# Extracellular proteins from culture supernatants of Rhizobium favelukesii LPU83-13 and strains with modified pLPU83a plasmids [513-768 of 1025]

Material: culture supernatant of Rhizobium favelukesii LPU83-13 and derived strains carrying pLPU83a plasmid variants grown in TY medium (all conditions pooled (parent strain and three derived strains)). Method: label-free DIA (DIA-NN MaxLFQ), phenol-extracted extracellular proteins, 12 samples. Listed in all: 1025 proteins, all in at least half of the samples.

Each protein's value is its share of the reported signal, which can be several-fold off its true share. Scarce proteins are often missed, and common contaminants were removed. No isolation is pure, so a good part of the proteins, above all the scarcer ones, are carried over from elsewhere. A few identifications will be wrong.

513. LPU83_pLPU83d_0840, Lipocalin-like domain-containing protein  90 ppm
514. LPU83_0073, Putative semialdehyde dehydrogenase protein  89 ppm
515. sufS, Cysteine desulfurase  89 ppm
516. LPU83_pLPU83d_1503, ABC-type sugar transport system, periplasmic component  88 ppm
517. hfq, RNA-binding protein Hfq  88 ppm
518. LPU83_3826, Putative two-component response regulator protein  87 ppm, seen in 11 of 12
519. LPU83_pLPU83d_0023, Saccharopine dehydrogenase-like oxidoreductase  87 ppm
520. purU, Formyltetrahydrofolate deformylase  87 ppm
521. LPU83_1865, Long-chain fatty acid transport protein  87 ppm
522. wrbA, NAD(P)H dehydrogenase (quinone)  87 ppm
523. LPU83_2172, Activator of HSP90 ATPase 1 family protein  87 ppm
524. ftsZ1, Cell division protein FtsZ  86 ppm
525. dapE, Succinyl-diaminopimelate desuccinylase  86 ppm
526. leuA, 2-isopropylmalate synthase  85 ppm
527. LPU83_3937, Putative conserved protein  85 ppm, seen in 11 of 12
528. rnd, Ribonuclease D  85 ppm, seen in 11 of 12
529. lysC, Aspartokinase  84 ppm
530. cobW3, COBW domain-containing protein 2 Cobalamin synthetase W domain-containing protein 2  84 ppm
531. dapA3, 4-hydroxy-tetrahydrodipicolinate synthase  84 ppm
532. LPU83_2710, X-Pro aminopeptidase  83 ppm
533. noeK, Phosphomannomutase  83 ppm
534. enhC, Protein sel-1 homolog 1 Suppressor of lin-12-like protein 1  83 ppm
535. iolC, 5-dehydro-2-deoxygluconokinase  82 ppm
536. LPU83_pLPU83d_0584, NAD-dependent epimerase/dehydratase domain-containing protein  82 ppm, seen in 10 of 12
537. LPU83_2334, Abhydrolase domain-containing protein 12  82 ppm
538. rpsI, 30S ribosomal protein S9  82 ppm
539. accA, Acetyl-coenzyme A carboxylase carboxyl transferase subunit alpha  81 ppm, seen in 9 of 12
540. metZ, O-succinylhomoserine sulfhydrylase  81 ppm
541. pepF, Oligoendopeptidase F  81 ppm
542. LPU83_4194, Putative conserved protein  81 ppm
543. fabB, 3-oxoacyl-(Acyl carrier protein) synthase I  80 ppm
544. LPU83_pLPU83c_0550, DUF1236 domain-containing protein  80 ppm
545. clpB, Chaperone protein ClpB  80 ppm
546. tldD, Protein tldD homolog  80 ppm
547. LPU83_2958, dTDP-glucose 4,6-dehydratase  79 ppm
548. rplQ, 50S ribosomal protein L17  79 ppm
549. purQ, Phosphoribosylformylglycinamidine synthase subunit PurQ  78 ppm
550. lysA, Diaminopimelate decarboxylase  77 ppm
551. edd, Phosphogluconate dehydratase  77 ppm
552. cynT, Carbonic anhydrase  77 ppm
553. LPU83_1379, 3-oxoacyl-[acyl-carrier-protein] reductase  76 ppm, seen in 11 of 12
554. LPU83_pLPU83d_1187, Metallo-beta-lactamase domain-containing protein  76 ppm
555. serC, phosphoserine transaminase  76 ppm
556. gloA3, Lactoylglutathione lyase methylglyoxalase protein  76 ppm
557. gltB3, Glutamate synthase (NADPH/NADH) large chain  76 ppm, seen in 10 of 12
558. msrA, Peptide methionine sulfoxide reductase MsrA  76 ppm
559. LPU83_pLPU83b_0374, Family 1 extracellular solute-binding protein  75 ppm
560. trpS, Tryptophan--tRNA ligase  75 ppm
561. lpd, Dihydrolipoyl dehydrogenase  75 ppm
562. LPU83_pLPU83d_1543, 2-keto-4-pentenoate hydratase  74 ppm
563. tyrS, Tyrosine--tRNA ligase  74 ppm
564. mdeA, Methionine-gamma-lyase  74 ppm
565. senC, Protein SCO2, mitochondrial  74 ppm
566. tpiA, Triosephosphate isomerase  73 ppm
567. purH, Bifunctional purine biosynthesis protein PurH  73 ppm
568. glmS3, Glutamine--fructose-6-phosphate aminotransferase [isomerizing]  72 ppm
569. parB, Putative chromosome-partitioning protein parB  72 ppm, seen in 11 of 12
570. LPU83_2927, Arginine-binding extracellular protein artP  72 ppm
571. LPU83_pLPU83d_0360, Endoglucanase  71 ppm
572. pepN, Aminopeptidase N  71 ppm
573. LPU83_2435, Putative macrolide-specific efflux protein macA  71 ppm
574. LPU83_0963, 2-dehydro-3-deoxy-6-phosphogalactonate aldolase  71 ppm
575. rpoA, DNA-directed RNA polymerase subunit alpha  71 ppm
576. sucA, 2-oxoglutarate dehydrogenase E1 component  71 ppm
577. LPU83_3220, Cell surface glycoprotein 1 Outer layer protein B  70 ppm
578. nusB, Transcription antitermination protein NusB  70 ppm
579. moxR, MoxR-like ATPase  70 ppm
580. LPU83_2252, DUF2865 domain-containing protein  70 ppm
581. LPU83_0438, Enoyl-CoA hydratase  70 ppm
582. LPU83_2311, Putative hydrolase ydeN  69 ppm
583. gnd, 6-phosphogluconate dehydrogenase  69 ppm
584. LPU83_0962, SMP-30/gluconolaconase/LRE domain protein  69 ppm
585. pepA, Probable cytosol aminopeptidase  69 ppm
586. LPU83_pLPU83d_1398, 2-oxoglutarate dehydrogenase E1 component  68 ppm
587. apt, Adenine phosphoribosyltransferase  68 ppm
588. rho, Transcription termination factor Rho  68 ppm
589. LPU83_2793, UPF0303 protein LPU83_2793  67 ppm, seen in 11 of 12
590. typA, 50S ribosomal subunit assembly factor BipA  67 ppm
591. LPU83_pLPU83d_0537, C-terminal processing peptidase  67 ppm
592. LPU83_1805, Putative conserved protein  67 ppm
593. gor, Glutathione reductase  67 ppm
594. galE5, UDP-glucose 4-epimerase  66 ppm
595. LPU83_3304, Epoxide hydrolase domain protein  66 ppm
596. guaB, Inosine-5'-monophosphate dehydrogenase  65 ppm
597. LPU83_2918, Lipoprotein  65 ppm
598. fdxA, Ferredoxin  65 ppm
599. uspA, Putative conserved protein  65 ppm, seen in 11 of 12
600. infC, Translation initiation factor IF-3  65 ppm
601. LPU83_pLPU83d_0974, Putative secreted protein  65 ppm
602. gal, D-galactose 1-dehydrogenase  65 ppm
603. LPU83_pLPU83d_1830, SnoaL-like domain-containing protein  64 ppm
604. pyrE, Orotate phosphoribosyltransferase  64 ppm
605. LPU83_3665, Germin-like protein subfamily 1 member 6  64 ppm
606. sufB, UPF0051 protein  64 ppm
607. suhB3, Inositol-1-monophosphatase  64 ppm
608. hisS, Histidine--tRNA ligase  64 ppm
609. LPU83_pLPU83b_0176, Putative aminotransferase C1771,03c  63 ppm
610. LPU83_2676, Phosphoserine phosphatase  63 ppm, seen in 11 of 12
611. ggt, Glutathione hydrolase proenzyme  63 ppm
612. fabG9, 3-ketoacyl-(Acyl-carrier-protein) reductase  63 ppm
613. dapA1, Dihydrodipicolinate synthase  63 ppm
614. LPU83_3246, Multidrug resistance protein mdtA Multidrug transporter mdtA  63 ppm
615. rplV, 50S ribosomal protein L22  62 ppm
616. pyrC1, Dihydroorotase  62 ppm
617. glyQ, Glycine--tRNA ligase alpha subunit  62 ppm, seen in 9 of 12
618. chvI, Putative transcriptional regulator protein  62 ppm
619. LPU83_pLPU83d_1138, Sugar ABC transporter substrate-binding protein  62 ppm
620. secA, Protein translocase subunit SecA  62 ppm
621. LPU83_0106, Putative sugar kinase protein  61 ppm
622. LPU83_0300, Putative conserved protein  61 ppm
623. imp, LPS-assembly protein LptD  61 ppm
624. dacF5, Serine-type D-Ala-D-Ala carboxypeptidase  61 ppm
625. accB, Biotin carboxyl carrier protein of acetyl-CoA carboxylase  61 ppm
626. LPU83_2956, Glutamine amidotransferase-like domain-containing protein  61 ppm
627. lpxA, Acyl-[acyl-carrier-protein]--UDP-N-acetylglucosamine O-acyltransferase  61 ppm
628. rplO, 50S ribosomal protein L15  61 ppm
629. osmC, Osmotically inducible protein  61 ppm, seen in 10 of 12
630. qor1, NAD(P)H quinone oxidoreductase, PIG3 family  61 ppm
631. glnB, Nitrogen regulatory protein P-II  60 ppm
632. recA, Protein RecA  60 ppm
633. pyrH, Uridylate kinase  60 ppm
634. grlA, Glutaredoxin  60 ppm
635. LPU83_3659, Inosose dehydratase  60 ppm
636. LPU83_1646, Aldo-keto reductase  60 ppm
637. LPU83_pLPU83b_0237, Uncharacterized protein  60 ppm
638. LPU83_1676, Putative conserved protein  60 ppm, seen in 9 of 12
639. trpD, Anthranilate phosphoribosyltransferase  59 ppm, seen in 11 of 12
640. aggA, Alkaline protease secretion protein aprF  59 ppm
641. LPU83_2484, TatD DNase family protein  59 ppm
642. ihfA, Integration host factor subunit alpha  59 ppm, seen in 7 of 12
643. thuB, Inositol 2-dehydrogenase/D-chiro-inositol 3-dehydrogenase  59 ppm
644. argS, Arginine--tRNA ligase  58 ppm
645. xylB, Xylulose kinase  58 ppm, seen in 10 of 12
646. carA, Carbamoyl-phosphate synthase small chain  58 ppm
647. glyS, Glycine--tRNA ligase beta subunit  58 ppm
648. pyc, Pyruvate carboxylase  58 ppm
649. creA, Protein creA  58 ppm
650. yci, Nuclease  58 ppm
651. rpe, Ribulose-phosphate 3-epimerase  58 ppm, seen in 10 of 12
652. mepA, Penicillin-insensitive murein endopeptidase  58 ppm, seen in 11 of 12
653. LPU83_3263, HTH-type transcriptional regulator iscR  57 ppm, seen in 10 of 12
654. LPU83_1135, Protein erfK/srfK  57 ppm
655. csaA, tRNA-binding domain-containing protein  57 ppm
656. LPU83_1628, CoA-binding protein  56 ppm
657. purM, Phosphoribosylformylglycinamidine cyclo-ligase  56 ppm
658. kdsA, 2-dehydro-3-deoxyphosphooctonate aldolase  56 ppm, seen in 10 of 12
659. clpX, ATP-dependent Clp protease ATP-binding subunit ClpX  56 ppm
660. rbsK1, Ribokinase  56 ppm, seen in 9 of 12
661. msrA2, Peptide methionine sulfoxide reductase MsrA  56 ppm
662. deoD, Purine nucleoside phosphorylase  55 ppm
663. LPU83_0110, Putative cold shock protein Y4CH  55 ppm, seen in 9 of 12
664. LPU83_0284, Putative phosphonate ABC transporter substrate-binding protein  55 ppm
665. LPU83_2129, Acyl carrier protein AcpXL  55 ppm
666. kbl, 2-amino-3-ketobutyrate coenzyme A ligase  55 ppm
667. LPU83_2204, 6-phosphogluconate dehydrogenase NAD-binding  55 ppm
668. prfA, Peptide chain release factor 1  55 ppm
669. LPU83_4198, Hypotetical conserved protein  54 ppm
670. ddl, D-alanine--D-alanine ligase  54 ppm
671. lipA1, 17 kDa surface antigen  54 ppm
672. iolD, 3D-(3,5/4)-trihydroxycyclohexane-1,2-dione hydrolase  54 ppm
673. rpsJ, 30S ribosomal protein S10  54 ppm, seen in 6 of 12
674. LPU83_0341, Putative conserved protein  54 ppm
675. LPU83_0322, Putative aldo/keto reductase family oxidoreductase  54 ppm
676. fbcF, Ubiquinol-cytochrome c reductase iron-sulfur subunit  53 ppm
677. hmuT, Vitamin B12-binding protein  53 ppm
678. rpmG, 50S ribosomal protein L33  53 ppm, seen in 9 of 12
679. dme, Malate dehydrogenase (Oxaloacetate-decarboxylating)(NADP+)  53 ppm
680. ltaE, L-threonine aldolase  53 ppm
681. ftsZ3, Cell division protein FtsZ  53 ppm
682. LPU83_2403, Putative NAD(P)H nitroreductase  52 ppm
683. cysD3, O-acetylhomoserine (Thiol)-lyase  52 ppm
684. LPU83_3532, Prolyl-tRNA synthetase  52 ppm
685. argJ, Arginine biosynthesis bifunctional protein ArgJ  52 ppm
686. aniA, Putative carbon flux regulator  52 ppm
687. LPU83_pLPU83c_0298, Outer membrane protein beta-barrel domain-containing protein  51 ppm
688. murE, UDP-N-acetylmuramoyl-L-alanyl-D-glutamate--2,6-diaminopimelate ligase  51 ppm
689. gsh1, Glutamate--cysteine ligase  51 ppm
690. LPU83_2132, 3-oxoacyl-[acyl-carrier-protein] synthase II  51 ppm
691. LPU83_3016, YCII-related domain-containing protein  50 ppm
692. btuE, Glutathione peroxidase  50 ppm
693. LPU83_pLPU83c_0021, Simple sugar transport system substrate-binding protein  50 ppm
694. rpsL, 30S ribosomal protein S12  50 ppm
695. ychF, Ribosome-binding ATPase YchF  50 ppm
696. nuoG, NADH-quinone oxidoreductase  50 ppm
697. murD, UDP-N-acetylmuramoylalanine--D-glutamate ligase  50 ppm, seen in 11 of 12
698. LPU83_pLPU83b_0217, Carbonic anhydrase  49 ppm
699. LPU83_1820, Putative conserved protein  49 ppm
700. hipO3, Hippurate hydrolase  48 ppm, seen in 11 of 12
701. LPU83_3955, 3-oxoacyl-[acyl-carrier-protein] reductase  48 ppm
702. ansA, Asparaginase  48 ppm
703. sodC, Superoxide dismutase  48 ppm
704. mgpS, ATP-dependent DNA helicase protein  48 ppm
705. glnA7, Glutamine synthetase  48 ppm
706. LPU83_2766, Beta-lactamase hydrolase-like protein  48 ppm, seen in 11 of 12
707. LPU83_0921, YkuD domain-containing protein  47 ppm, seen in 11 of 12
708. rmrA1, Multidrug resistance protein K  47 ppm
709. LPU83_0411, Putative carboxypeptidase-related protein  47 ppm
710. LPU83_pLPU83d_0576, ABC transporter substrate-binding protein  47 ppm
711. pheA, prephenate dehydratase  46 ppm, seen in 10 of 12
712. tolB1, Vegetative incompatibility protein HET-E-1  46 ppm
713. hpt, Hypoxanthine phosphoribosyltransferase  46 ppm
714. rbfA, Ribosome-binding factor A  46 ppm
715. aroC, Chorismate synthase  46 ppm, seen in 11 of 12
716. LPU83_0008, Putative translocase transmembrane protein  46 ppm, seen in 8 of 12
717. LPU83_1319, Inositol 2-dehydrogenase/D-chiro-inositol 3-dehydrogenase  46 ppm
718. hisD, Histidinol dehydrogenase  46 ppm
719. argD, Acetylornithine aminotransferase  46 ppm
720. rpoZ, DNA-directed RNA polymerase subunit omega  46 ppm
721. noeJ, mannose-1-phosphate guanylyltransferase  45 ppm, seen in 9 of 12
722. pcm5, Protein-L-isoaspartate O-methyltransferase  45 ppm
723. metC, Cystathionine beta-lyase  45 ppm
724. pilQ, Pilus subunit transmembrane protein  45 ppm
725. rpoB, DNA-directed RNA polymerase subunit beta  45 ppm, seen in 8 of 12
726. LPU83_2159, Putative fumarylpyruvate hydrolase protein  45 ppm, seen in 11 of 12
727. hisC3, Histidinol-phosphate aminotransferase  44 ppm
728. LPU83_pLPU83d_1364, Uncharacterized protein  44 ppm
729. uxaC, Uronate isomerase  44 ppm, seen in 9 of 12
730. LPU83_3567, histidinol-phosphatase  44 ppm
731. LPU83_2642, Aminotransferase class I/classII domain-containing protein  43 ppm
732. ydcJ, 2-oxoadipate dioxygenase/decarboxylase  43 ppm
733. pepQ, Peptidase M24  43 ppm
734. serA, D-3-phosphoglycerate dehydrogenase  43 ppm
735. LPU83_0519, Putative transforming growth factor-induced protein  43 ppm, seen in 11 of 12
736. purE, N5-carboxyaminoimidazole ribonucleotide mutase  42 ppm, seen in 10 of 12
737. LPU83_1657, Putative conserved protein  42 ppm, seen in 11 of 12
738. pyrC3, Dihydroorotase  42 ppm, seen in 11 of 12
739. LPU83_1112, Secreted protein  42 ppm
740. LPU83_4098, NADPH-dependent FMN reductase  42 ppm
741. ftsH, ATP-dependent zinc metalloprotease FtsH  42 ppm
742. LPU83_pLPU83d_1564, Putative secreted protein  42 ppm
743. fhs, Formate--tetrahydrofolate ligase  41 ppm
744. LPU83_1670, Ribonuclease J 1  41 ppm, seen in 10 of 12
745. bdhA, D-beta-hydroxybutyrate dehydrogenase protein  41 ppm
746. mltB5, Lytic murein transglycosylase  41 ppm
747. LPU83_pLPU83a_0037, Methyltransferase  41 ppm, seen in 11 of 12
748. iunH3, Inosine-uridine preferring nucleoside hydrolase  41 ppm, seen in 11 of 12
749. phoU, Phosphate-specific transport system accessory protein PhoU  41 ppm
750. kdsB1, 3-deoxy-manno-octulosonate cytidylyltransferase  41 ppm
751. gabDch, Succinate-semialdehyde dehydrogenase protein  41 ppm
752. dapAf2, Dihydrodipicolinate synthase  41 ppm
753. LPU83_0693, Transglycosylase SLT domain-containing protein  41 ppm, seen in 8 of 12
754. LPU83_1080, Putative hydrolase phosphatase protein  41 ppm
755. fabH, Beta-ketoacyl-[acyl-carrier-protein] synthase III  40 ppm
756. alaS3, Alanine--tRNA ligase  40 ppm
757. LPU83_0673, Membrane-bound lytic murein transglycosylase F  40 ppm
758. LPU83_1136, Protein erfK/srfK  40 ppm, seen in 11 of 12
759. cpaC, Pilus assembly secretion protein  40 ppm, seen in 8 of 12
760. rpiA, Ribose-5-phosphate isomerase A  40 ppm
761. LPU83_0924, Secreted protein  40 ppm
762. LPU83_2389, Transglutaminase  40 ppm, seen in 7 of 12
763. LPU83_pLPU83d_1580, Omega-amino acid-pyruvate aminotransferase  40 ppm
764. LPU83_1397, Aldo-keto reductase family 1 member C1 homolog  40 ppm
765. accC, Biotin carboxylase  40 ppm
766. cobT1, Nicotinate-nucleotide--dimethylbenzimidazole phosphoribosyltransferase  40 ppm
767. LPU83_4120, Putative conserved protein  39 ppm, seen in 10 of 12
768. atpH, ATP synthase subunit delta  39 ppm